Title: MGAL_10B049415 DnaJ homolog subfamily A member 2, Mytilus galloprovincialis [A0A8B6CJG7]

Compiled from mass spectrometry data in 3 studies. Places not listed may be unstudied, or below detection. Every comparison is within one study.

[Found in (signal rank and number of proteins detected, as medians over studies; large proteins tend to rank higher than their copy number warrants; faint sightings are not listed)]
* gill; no. 880 of 3600 (1 study)
* oocytes; no. 820 of 2700 (1 study)
* hemocytes; no. 700 of 1100 (1 study)